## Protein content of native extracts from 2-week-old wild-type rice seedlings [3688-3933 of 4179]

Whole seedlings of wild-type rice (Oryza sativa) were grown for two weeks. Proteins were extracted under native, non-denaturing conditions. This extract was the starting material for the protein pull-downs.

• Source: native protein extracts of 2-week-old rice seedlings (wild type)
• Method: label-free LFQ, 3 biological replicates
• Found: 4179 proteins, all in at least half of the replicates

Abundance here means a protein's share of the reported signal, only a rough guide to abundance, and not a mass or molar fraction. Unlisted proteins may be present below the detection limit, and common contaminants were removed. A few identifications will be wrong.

gene_name,name,amount (ppm),seen_in
Os04g0609600,Probable protein phosphatase 2C 44,4,3/3
Os02g0714500,Os02g0714500 protein,4,3/3
Os03g0167000,Os03g0167000 protein,4,2/3
Os03g0410700,Os03g0410700 protein,4,3/3
Os05g0168400,Os05g0168400 protein,4,3/3
Os05g0400800,Os05g0400800 protein,4,3/3
TATB,"Sec-independent protein translocase protein TATB, chloroplastic",4,3/3
OSJNBa0057G07.4,"Deoxyhypusine synthase, putative, expressed",4,3/3
Os01g0732000,Os01g0732000 protein,4,2/3
OJ1003_F04.39-1,Os02g0505400 protein,3.9,3/3
OS9,Protein OS-9 homolog,3.9,3/3
Os01g0259600,Os01g0259600 protein,3.9,2/3
CIN7,"Beta-fructofuranosidase, insoluble isoenzyme 7",3.9,3/3
Os01g0610500,Protein YIPF,3.9,3/3
LOC_Os03g05740,Os03g0151900 protein,3.9,2/3
Os12g0559200,Lipoxygenase,3.9,3/3
Os01g0737800,Os01g0737800 protein,3.9,2/3
NIP2-1,Aquaporin NIP2-1,3.9,3/3
LOC_Os10g07270,Os10g0160000 protein,3.9,3/3
Os06g0157800,Os06g0157800 protein,3.9,2/3
Os09g0565400,Os09g0565400 protein,3.9,3/3
Os04g0348300,Os04g0348300 protein,3.9,2/3
Os09g0407900,Os09g0407900 protein,3.9,3/3
CSLH3,Putative cellulose synthase-like protein H3,3.8,3/3
Os09g0297000,"Ferrochelatase-1, chloroplastic",3.8,3/3
Os09g0514400,Os09g0514400 protein,3.8,2/3
GRXC4,"Glutaredoxin-C4, chloroplastic",3.8,3/3
Os05g0401000,Os05g0401000 protein,3.8,2/3
Os05g0128200,Zinc finger CCCH domain-containing protein 33,3.8,3/3
Os04g0532100,OSJNBa0081C01.23 protein,3.8,3/3
Os11g0599500,DEAD-box ATP-dependent RNA helicase 52C,3.8,3/3
OJ1111_B11.16,"Defective in exine formation protein, putative, expressed",3.7,3/3
RBOHB,Respiratory burst oxidase homolog protein B,3.7,3/3
Os07g0694600,Arogenate dehydratase,3.7,2/3
Os06g0608500,Os06g0608500 protein,3.7,3/3
Os03g0799700,Probable GTP-binding protein OBGC2,3.7,3/3
Os02g0485000,Os02g0485000 protein,3.7,3/3
Os05g0391200,Os05g0391200 protein,3.7,3/3
Os07g0475000,Os07g0475000 protein,3.7,2/3
Os11g0113100,"Dual specificity phosphatase, catalytic domain containing protein, expressed",3.7,3/3
Os12g0641500,Os12g0641500 protein,3.7,3/3
OSJNBa0027J18.20,"Endoplasmic oxidoreductin 1, putative, expressed",3.6,3/3
RPA1A,Replication protein A 70 kDa DNA-binding subunit A,3.6,3/3
HRD3,ERAD-associated E3 ubiquitin-protein ligase component HRD3,3.6,3/3
Os12g0182600,Expressed protein,3.6,2/3
Os04g0556600,Glycosyltransferase,3.6,3/3
SKP20,SKP1-like protein 20,3.6,2/3
Os08g0444100,Os08g0444100 protein,3.6,3/3
OJ1773_H01.113,Os07g0565700 protein,3.6,3/3
Os01g0586600,Os01g0586600 protein,3.6,2/3
Os02g0810450,Os02g0810450 protein,3.6,3/3
Os05g0512200,Os05g0512200 protein,3.6,3/3
Os03g0708600,DEAD-box ATP-dependent RNA helicase 21,3.6,3/3
LOC_Os11g07770,Dirigent protein,3.6,3/3
Os05g0406000,Os05g0406000 protein,3.6,2/3
LOC_Os11g07830,"Disease resistance-responsive family protein, putative, expressed",3.6,2/3
LOC_Os12g07020,"5-formyltetrahydrofolate cyclo-ligase family protein, putative, expressed",3.6,3/3
Os06g0150100,Os06g0150100 protein,3.6,3/3
Os02g0726400,Os02g0726400 protein,3.6,2/3
Os05g0480400,Os05g0480400 protein,3.5,3/3
OJ1001_C01.113,Os07g0271000 protein,3.5,3/3
Os05g0169000,Thioredoxin H4-2,3.5,3/3
Os07g0200000,Os07g0200000 protein,3.5,3/3
Os10g0346200,Os10g0346200 protein,3.5,2/3
Os06g0167000,Os06g0167000 protein,3.5,2/3
Os09g0533400,"Lon protease homolog 2, peroxisomal",3.5,3/3
Os04g0533000/Os02g0641800,DEAD-box ATP-dependent RNA helicase 6,3.5,3/3
Os03g0712400,Os03g0712400 protein,3.5,3/3
RGB1,Guanine nucleotide-binding protein subunit beta,3.5,2/3
Os01g0358100,Os01g0358100 protein,3.5,3/3
KIN14L,Kinesin-like protein KIN-14L,3.5,3/3
Os12g0609500,Os12g0609500 protein,3.5,3/3
ABCG42,ABC transporter G family member 42,3.5,3/3
Os03g0786700,"N-dimethylguanosine tRNA methyltransferase, putative, expressed",3.4,3/3
OJ1612_A04.112,Os07g0546600 protein,3.4,3/3
Os08g0299000,Os08g0299000 protein,3.4,2/3
Os01g0172800,Os01g0172800 protein,3.4,3/3
Os03g0261500,Os03g0261500 protein,3.4,3/3
Os03g0775500,Expressed protein,3.4,2/3
Os04g0182200,OSJNBa0027O01.11 protein,3.4,2/3
Os08g0290100,Os08g0290100 protein,3.4,3/3
Os08g0542900,Os08g0542900 protein,3.4,3/3
Os05g0103500,Os05g0103500 protein,3.4,3/3
Os01g0951500,Os01g0951500 protein,3.4,3/3
Os01g0697100,Glycosyltransferase,3.4,3/3
LOC_Os03g27040,"Heavy metal-associated domain containing protein, expressed",3.4,3/3
Os04g0501600,OSJNBa0029H02.25 protein,3.4,2/3
Os01g0222600,Os01g0222600 protein,3.4,3/3
OSJNBb0038F03.15,OSJNBb0038F03.15 protein,3.4,3/3
Os08g0542600,HAD superfamily protein involved in N-acetyl-glucosamine catabolism-like,3.3,3/3
Os06g0245700,Alpha-mannosidase,3.3,3/3
Os03g0860600,Os03g0860600 protein,3.3,3/3
Os11g0621300,Os11g0621300 protein,3.3,3/3
Os04g0682050,Anamorsin homolog 2,3.3,3/3
Os05g0597200,Os05g0597200 protein,3.3,2/3
Os09g0565500,Os09g0565500 protein,3.3,3/3
ndhA,"NAD(P)H-quinone oxidoreductase subunit 1, chloroplastic",3.3,3/3
LPR2/LPR3/LPR4/…,Multicopper oxidase LPR1 homolog 2,3.3,3/3
Os01g0948500,Armadillo repeat-containing protein-like,3.3,3/3
Os02g0456000,Os02g0456000 protein,3.3,3/3
Os09g0544400,Os09g0544400 protein,3.3,3/3
Os08g0490600,Os08g0490600 protein,3.3,3/3
LOC_Os03g63710,Os03g0854100 protein,3.3,3/3
FAD2,Delta-12 fatty acid desaturase,3.3,3/3
Os06g0589500,Os06g0589500 protein,3.3,2/3
SRP19,Signal recognition particle 19 kDa protein,3.3,3/3
Os01g0954000,Probable NADPH:quinone oxidoreductase 2,3.3,3/3
Os01g0883900,Os01g0883900 protein,3.2,3/3
ASB1,"Anthranilate synthase beta subunit 1, chloroplastic",3.2,2/3
Os04g0452400,Os04g0452400 protein,3.2,3/3
Os01g0951000,Os01g0951000 protein,3.2,3/3
Os07g0157600,Peroxidase,3.2,3/3
CPK20,Calcium-dependent protein kinase 20,3.2,3/3
Os09g0572400,Os09g0572400 protein,3.2,2/3
Os03g0648900,Os03g0648900 protein,3.2,3/3
DRB8/DRB3/DRB7,Double-stranded RNA-binding protein 8,3.2,3/3
Os11g0132600,Os11g0132600 protein,3.2,3/3
LOC_Os11g18570,"Cytochrome P450 family protein, expressed",3.2,2/3
Os08g0395300,Os08g0395300 protein,3.2,2/3
OSJNBa0039O18.8,"Glucan endo-1,3-beta-glucosidase 7, putative, expressed",3.2,3/3
Os02g0557100,Os02g0557100 protein,3.2,3/3
Os10g0571100,"Nuclear protein E3-3, isoform a, putative, expressed",3.2,2/3
Os01g0151200,Os01g0151200 protein,3.2,3/3
Os06g0690700,Os06g0690700 protein,3.2,2/3
B1377B10.21,Expressed protein,3.1,2/3
P0643D11.24-1,Os09g0413700 protein,3.1,3/3
OJ1781E12.10,Branched-chain-amino-acid aminotransferase,3.1,3/3
Os02g0831100,Zinc finger CCCH domain-containing protein 19,3.1,3/3
Os09g0109600,Os09g0109600 protein,3.1,3/3
Os06g0178900,Os06g0178900 protein,3.1,2/3
Os03g0224300,Os03g0224300 protein,3.1,3/3
Os12g0597400,Expressed protein,3.1,3/3
ETFB,"Electron transfer flavoprotein subunit beta, mitochondrial",3.1,2/3
Os04g0428900,Os04g0428900 protein,3.1,3/3
Os05g0475300,Os05g0475300 protein,3.1,2/3
Os05g0272900,Os05g0272900 protein,3.1,3/3
MGD1,"Probable monogalactosyldiacylglycerol synthase 1, chloroplastic",3.1,2/3
Os12g0134200,Os12g0134200 protein,3.1,3/3
Os06g0484600,BolA-like,3.1,3/3
Os06g0215400,Os06g0215400 protein,3.1,3/3
Os05g0135400,Peroxidase,3.1,2/3
OJ1006_A02.21-2,Os02g0208900 protein,3.1,2/3
LOC_Os12g37590,Prefoldin subunit 3,3.1,3/3
Os04g0665400,Os04g0665400 protein,3.1,3/3
Os04g0405600,Os04g0405600 protein,3.1,3/3
Os04g0573900,Os04g0573900 protein,3.1,3/3
Os05g0168700,Os05g0168700 protein,3,3/3
LAC24,Laccase-24,3,2/3
Os01g0276800,Glucosidase 2 subunit beta,3,2/3
Os04g0496800,OSJNBa0067K08.12 protein,3,2/3
OSJNBb0081B07.5,"Methylase family protein, expressed",3,2/3
Os03g0151600,Os03g0151600 protein,3,3/3
Os02g0677600,Os02g0677600 protein,3,3/3
Os04g0412500,Os04g0412500 protein,3,2/3
P0452F04.18-1,Os02g0826500 protein,3,3/3
P0446G09.144,Os07g0294800 protein,3,3/3
Os03g0639700,Os03g0639700 protein,3,3/3
Os10g0166600,"Cytochrome P450 family protein, expressed",3,3/3
GER1,Germin-like protein 8-4,3,2/3
Os11g0107700,"Leucine Rich Repeat family protein, expressed",3,3/3
Os02g0580500,Os02g0580500 protein,3,3/3
Os02g0215700,Os02g0215700 protein,3,2/3
Os11g0182200,Os11g0182200 protein,3,3/3
Os04g0310500,Os04g0310500 protein,3,3/3
Os08g0500300,Probable protein phosphatase 2C 66,3,3/3
Os03g0754900,Os03g0754900 protein,3,2/3
Os02g0827300,Os02g0827300 protein,3,2/3
Os05g0373300,Os05g0373300 protein,2.9,3/3
Os08g0378900,"Thioredoxin-like protein CITRX, chloroplastic",2.9,3/3
OSJNBb0059K02.14,OSJNBb0059K02.14 protein,2.9,3/3
Os08g0156700,Os08g0156700 protein,2.9,3/3
Os08g0239000,Os08g0239000 protein,2.9,3/3
Os05g0395300,Os05g0395300 protein,2.9,3/3
Os04g0254000,Os04g0254000 protein,2.9,3/3
RAC3,Rac-like GTP-binding protein 3,2.9,3/3
Os05g0502500,Os05g0502500 protein,2.9,3/3
Os02g0502500,Os02g0502500 protein,2.9,2/3
Os01g0621700,Os01g0621700 protein,2.9,3/3
Os09g0472100,Os09g0472100 protein,2.9,3/3
P0482D04.4,Enoyl CoA hydratase-like protein,2.9,3/3
Os07g0558300,Os07g0558300 protein,2.9,3/3
Os02g0728100,Os02g0728100 protein,2.9,2/3
Os05g0413400,Os05g0413400 protein,2.9,2/3
LOC_Os11g04180,"Dual specificity phosphatase, catalytic domain containing protein, expressed",2.9,2/3
Os07g0158200,"Hydrolase, TatD family like protein",2.8,2/3
Os02g0832400,Os02g0832400 protein,2.8,2/3
P0675B10.124,Os07g0472500 protein,2.8,3/3
CAD4,Putative cinnamyl alcohol dehydrogenase 4,2.8,2/3
Os03g0166000,Expressed protein,2.8,3/3
Os02g0722700,Os02g0722700 protein,2.8,3/3
Os06g0278000,Os06g0278000 protein,2.8,3/3
Os01g0847800,Os01g0847800 protein,2.8,3/3
Os12g0540800,"Kelch motif family protein, expressed",2.8,2/3
Os09g0397300,Os09g0397300 protein,2.8,3/3
Os03g0715500,Os03g0715500 protein,2.8,3/3
EXPB3,Expansin-B3,2.8,3/3
LOC_Os03g01970,Os03g0110400 protein,2.7,2/3
Os10g0104700,Os10g0104700 protein,2.7,3/3
Os07g0664200,Os07g0664200 protein,2.7,2/3
Os01g0121100,Os01g0121100 protein,2.7,2/3
P0519E12.120,Os07g0632600 protein,2.7,3/3
FTSH5/FTSH4,"ATP-dependent zinc metalloprotease FTSH 5, mitochondrial",2.7,2/3
Os03g0616700,Os03g0616700 protein,2.7,3/3
Os01g0978400,Os01g0978400 protein,2.7,3/3
Os01g0712700,Cytidine deaminase,2.7,2/3
Os12g0105700,Os12g0105700 protein,2.7,3/3
Os11g0275200,"Endo-1,31,4-beta-D-glucanase, putative, expressed",2.7,3/3
Os06g0571100,Os06g0571100 protein,2.7,2/3
Os02g0465400,Os02g0465400 protein,2.6,3/3
Os02g0150100,DEAD-box ATP-dependent RNA helicase 35A,2.6,3/3
Os01g0908700,Copine III-like,2.6,2/3
Os01g0242600,C2 domain-containing protein-like,2.6,2/3
GL1-1,Very-long-chain aldehyde decarbonylase GL1-1,2.6,3/3
Os05g0357600,Os05g0357600 protein,2.6,3/3
Os04g0421900,Os04g0421900 protein,2.6,3/3
Os03g0708500,"Immunophilin, putative, expressed",2.6,3/3
OJ1111_B11.8,Os03g0826600 protein,2.6,3/3
Os08g0155100,Os08g0155100 protein,2.6,3/3
SSII-1,"Soluble starch synthase 2-1, chloroplastic/amyloplastic",2.6,2/3
Os01g0101600,Nuclear protein-like,2.6,3/3
Os12g0124000,Os12g0124000 protein,2.6,2/3
Os11g0123400,Os11g0123400 protein,2.6,3/3
Os01g0688200,Os01g0688200 protein,2.6,3/3
P0710F09.134,"Starch synthase, chloroplastic/amyloplastic",2.6,2/3
LOC_Os10g40050,Os10g0548200 protein,2.6,3/3
Os01g0358300,Os01g0358300 protein,2.5,2/3
CYP75B4,Flavonoid 3'-monooxygenase CYP75B4,2.5,3/3
CPS2,"Ent-copalyl diphosphate synthase 2, chloroplastic",2.5,3/3
Os05g0168500,Transmembrane 9 superfamily member,2.5,2/3
ALN,Probable allantoinase,2.5,3/3
Os08g0136700,33-kDa secretory protein,2.5,2/3
LOC_Os10g31780,"NAD dependent epimerase/dehydratase family protein, expressed",2.5,2/3
PHYA,Phytochrome A,2.5,3/3
Os02g0593700,Os02g0593700 protein,2.5,2/3
Os01g0957000/Os05g0388400,Probable NAD kinase 1,2.4,3/3
PHOT1B/PHOT1A,Phototropin-1B,2.4,3/3
Os12g0541400,Expressed protein,2.4,2/3
Os05g0123200,Os05g0123200 protein,2.4,2/3
Os02g0805900,Decapping protein 2-like,2.4,2/3
PRMT5,Protein arginine N-methyltransferase 5,2.4,3/3
Os05g0553700,Os05g0553700 protein,2.4,2/3
CYCD6-1,Cyclin-D6-1,2.4,2/3
OJ1791_B03.50-2,2 coiled coil domains of eukaryotic origin (31.3 kD)-like protein,2.4,3/3
Os04g0543200,OSJNBb0038F03.1 protein,2.4,2/3
Os02g0139100,Os02g0139100 protein,2.4,3/3
RFC1,Replication factor C subunit 1,2.4,2/3